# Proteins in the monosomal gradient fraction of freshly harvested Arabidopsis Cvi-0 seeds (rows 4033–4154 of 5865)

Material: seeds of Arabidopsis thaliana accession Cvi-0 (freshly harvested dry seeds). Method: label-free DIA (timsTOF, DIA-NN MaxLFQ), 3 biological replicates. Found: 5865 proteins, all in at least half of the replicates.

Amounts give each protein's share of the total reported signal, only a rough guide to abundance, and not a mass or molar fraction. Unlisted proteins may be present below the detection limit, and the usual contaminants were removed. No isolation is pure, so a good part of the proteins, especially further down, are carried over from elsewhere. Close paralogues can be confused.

rank	gene	protein_name	abundance (ppm)	known_location
4033	TGD1	Protein TRIGALACTOSYLDIACYLGLYCEROL 1, chloroplastic	8.6	plastid and chloroplast
4034	PRA1E	PRA1 family protein E	8.6	endosome membrane
4035	rpl22	Large ribosomal subunit protein uL22c	8.6	plastid and chloroplast
4036	At4g21110	AT4g21110/F7J7_50	8.6	
4037	At1g71900	Probable magnesium transporter NIPA4	8.6	cell membrane and early endosome
4038	MPA22.2	Maltase-glucoamylase, intestinal protein	8.6	
4039	At1g06550	3-hydroxyisobutyryl-CoA hydrolase-like protein 5	8.6	
4040	CYS2	Cysteine proteinase inhibitor 2	8.6	secreted
4041	RH6	DEAD-box ATP-dependent RNA helicase 6	8.6	cytoplasm and p-body
4042	ILL2	IAA-amino acid hydrolase ILR1-like 2	8.6	endoplasmic reticulum
4043	PP2B1	F-box protein PP2-B1	8.6	nucleus
4044	GPC1	Glycerophosphocholine acyltransferase 1	8.6	membrane
4045	FTSH11	ATP-dependent zinc metalloprotease FTSH 11, chloroplastic/mitochondrial	8.6	mitochondrion and plastid
4046	At5g44410	Berberine bridge enzyme-like 27	8.5	secreted and cell wall
4047	AXR4	Protein AUXIN RESPONSE 4	8.5	endoplasmic reticulum
4048	PUB14	U-box domain-containing protein 14	8.5	
4049	RBX1A	RING-box protein 1a	8.5	cytoplasm and nucleus
4050	UGT74B1	UDP-glycosyltransferase 74B1	8.5	
4051	DHS1	Phospho-2-dehydro-3-deoxyheptonate aldolase 1, chloroplastic	8.5	plastid and chloroplast
4052	AT1G53040.1	Putative tRNA (Met) cytidine acetyltransferase	8.5	
4053	RGLG5	E3 ubiquitin-protein ligase RGLG5	8.5	cell membrane
4054	THA1	Low-specificity L-threonine aldolase 1	8.5	
4055	DGAT2	Diacylglycerol O-acyltransferase 2	8.5	endoplasmic reticulum and lipid droplet
4056	LOX2	Lipoxygenase 2, chloroplastic	8.5	plastid and chloroplast
4057	DTX13	Protein DETOXIFICATION 13	8.5	membrane
4058	PAE12	Pectin acetylesterase 12	8.5	secreted and cell wall
4059	GRXS12	Monothiol glutaredoxin-S12, chloroplastic	8.5	plastid and chloroplast
4060	LIGB	Extradiol ring-cleavage dioxygenase	8.5	
4061	At5g58730	Inositol 3-kinase	8.5	
4062	At5g61990	Pentatricopeptide repeat-containing protein At5g61990, mitochondrial	8.5	mitochondrion
4063	RABA4B	Ras-related protein RABA4b	8.5	early endosome membrane and Golgi
4064	SMD1B	Small nuclear ribonucleoprotein SmD1b	8.5	nucleus and nucleolus
4065	At1g71070	At1g71070/F23N20_6	8.5	
4066	GFT1	GDP-fucose transporter 1	8.5	Golgi
4067	MCL19.25	RNA-binding KH domain-containing protein	8.5	
4068	EXO	Protein EXORDIUM	8.5	secreted and extracellular space
4069	At1g55280	Lipase/lipooxygenase, PLAT/LH2 family protein	8.4	
4070	CSAP	Uncharacterized protein At5g39520	8.4	
4071	SCPL26	Serine carboxypeptidase-like 26	8.4	secreted
4072	GMD1	GDP-mannose 4,6 dehydratase 1	8.4	
4073	SNL3	Paired amphipathic helix protein Sin3-like 3	8.4	nucleus
4074	GPN3	GPN-loop GTPase 3	8.4	
4075	MDC12.25	C2H2-like zinc finger protein	8.4	
4076	DUT	Deoxyuridine 5'-triphosphate nucleotidohydrolase	8.4	
4077	MTG10.5	2-(3-amino-3-carboxypropyl)histidine synthase subunit 1	8.4	
4078	At4g29240	Cell wall hydroxyproline-rich glycoprotein	8.4	
4079	At3g05940	At3g05940	8.4	
4080	MORF5	Multiple organellar RNA editing factor 5, chloroplastic/mitochondrial	8.4	mitochondrion and plastid
4081	KJC2	ADP-glucose pyrophosphorylase family protein	8.4	
4082	At5g26110	non-specific serine/threonine protein kinase	8.4	
4083	RAE1	Protein RAE1	8.4	nucleus and nuclear pore complex
4084	LOT1	SAP domain-containing protein	8.4	
4085	IAP1	Zinc finger (C3HC4-type RING finger) family protein	8.3	
4086	UPL6	E3 ubiquitin-protein ligase UPL6	8.3	
4087	FUT3	Fucosyltransferase 3	8.3	Golgi
4088	FER3	Ferritin-3, chloroplastic	8.3	plastid and chloroplast
4089	DIR15	Dirigent protein 15	8.3	secreted and extracellular space
4090	ZEP	Zeaxanthin epoxidase, chloroplastic	8.3	plastid and chloroplast
4091	TAF6	Transcription initiation factor TFIID subunit 6	8.3	nucleus
4092	RHM3	Trifunctional UDP-glucose 4,6-dehydratase/UDP-4-keto-6-deoxy-D-glucose 3,5-epimerase/UDP-4-keto-L-rhamnose-reductase RHM3	8.3	
4093	At2g01600	Putative clathrin assembly protein At2g01600	8.3	membrane and clathrin-coated pit
4094	At1g24050	At1g24050/T23E23_11	8.3	
4095	At2g18110	Elongation factor 1-delta 2	8.3	
4096	At4g08310	DNA ligase	8.3	
4097	At5g22020	At5g22020	8.3	
4098	ATEH2	Calcium-binding EF hand family protein	8.3	
4099	ARP9	Actin-related protein 9	8.3	
4100	P5CSA	Delta-1-pyrroline-5-carboxylate synthase A	8.3	
4101	NTR1	Thioredoxin reductase 1, mitochondrial	8.3	cytoplasm and mitochondrion
4102	HEME1	Uroporphyrinogen decarboxylase 1, chloroplastic	8.3	plastid and chloroplast
4103	NDX	Nodulin homeobox	8.3	nucleus and nucleolus
4104	EMB514	Protein EMBRYO DEFECTIVE 514	8.3	nucleus
4105	GLN1-1	Glutamine synthetase cytosolic isozyme 1-1	8.3	cytoplasm
4106	ARASP2/ARASP	Probable membrane metalloprotease ARASP2, chloroplastic	8.3	plastid and chloroplast
4107	MED16	Mediator of RNA polymerase II transcription subunit 16	8.2	nucleus
4108	P4H9	Probable prolyl 4-hydroxylase 9	8.2	endoplasmic reticulum and Golgi
4109	AGT3	Alanine--glyoxylate aminotransferase 2 homolog 2, mitochondrial	8.2	mitochondrion
4110	DL3040W	protein-histidine N-methyltransferase	8.2	
4111	ATR2	NADPH--cytochrome P450 reductase 2	8.2	endoplasmic reticulum
4112	TTM3	Triphosphate tunnel metalloenzyme 3	8.2	nucleus
4113	AAO3	Abscisic-aldehyde oxidase	8.2	cytoplasm
4114	GAMMACAL2	Gamma carbonic anhydrase-like 2, mitochondrial	8.2	mitochondrion
4115	SNX4	Phox domain-containing protein	8.2	
4116	SCPL45	Serine carboxypeptidase-like 45	8.2	secreted
4117	AIG2C	Protein AIG2 C	8.2	
4118	TSB2	Tryptophan synthase beta chain 2, chloroplastic	8.2	plastid and chloroplast
4119	TFIIS	Transcription elongation factor TFIIS	8.2	nucleus
4120	KOR	Endoglucanase 25	8.2	cell membrane
4121	PDS	15-cis-phytoene desaturase, chloroplastic/chromoplastic	8.2	plastid and chloroplast
4122	At4g24930	Thylakoid lumenal 17.9 kDa protein, chloroplastic	8.2	plastid and chloroplast
4123	At1g56140	Probable LRR receptor-like serine/threonine-protein kinase At1g56140	8.2	membrane
4124	CYP65	Peptidyl-prolyl cis-trans isomerase CYP65	8.2	nucleus
4125	ALG9	Alpha-1,2-mannosyltransferase ALG9	8.1	endoplasmic reticulum
4126	4CL1	4-coumarate--CoA ligase 1	8.1	
4127	TUBB5	Tubulin beta-5 chain	8.1	cytoplasm and cytoskeleton
4128	AHL13	AT-hook motif nuclear-localized protein 13	8.1	nucleus
4129	TAF15B	Transcription initiation factor TFIID subunit 15b	8.1	nucleus
4130	LAMP1	Probable glutamate carboxypeptidase LAMP1	8.1	endoplasmic reticulum
4131	At5g19590	At5g19590	8.1	
4132	CAF1-6	Probable CCR4-associated factor 1 homolog 6	8.1	nucleus and cytoplasm
4133	ABCC3	ABC transporter C family member 3	8.1	membrane
4134	OFUT16	O-fucosyltransferase 16	8.1	membrane
4135	PDX12	Pyridoxal 5'-phosphate synthase-like subunit PDX1.2	8.1	cytoplasm
4136	FHY1	Flavin mononucleotide hydrolase 1, chloroplatic	8.1	plastid and chloroplast
4137	AGLU1	Maltase	8.1	
4138	PUB13	U-box domain-containing protein 13	8.1	nucleus and cytoplasm
4139	At3g03100	Probable NADH dehydrogenase [ubiquinone] 1 alpha subcomplex subunit 12	8.1	mitochondrion
4140	TDX	TPR repeat-containing thioredoxin TDX	8.1	
4141	LAF3	Protein LONG AFTER FAR-RED 3	8.1	membrane and cytoplasm
4142	CWINV4	Beta-fructofuranosidase, insoluble isoenzyme CWINV4	8	secreted and extracellular space
4143	At5g12110	Elongation factor 1-beta 1	8	cell membrane
4144	VRN1	B3 domain-containing transcription factor VRN1	8	nucleus
4145	YSL7	Probable metal-nicotianamine transporter YSL7	8	membrane
4146	PAC	Protein PALE CRESS, chloroplastic	8	plastid and chloroplast
4147	At5g22120	At5g22100	8	
4148	RPI1	Probable ribose-5-phosphate isomerase 1	8	cytoplasm
4149	CHLG	Chlorophyll synthase, chloroplastic	8	plastid and chloroplast
4150	At2g22795	Uncharacterized protein	8	
4151	NOP5-1	Probable nucleolar protein 5-1	8	nucleus and nucleolus
4152	SE	Serrate RNA effector molecule	8	nucleus
4153	PIR1	RING/U-box superfamily protein	8	
4154	LPR1	Multicopper oxidase LPR1	8	endoplasmic reticulum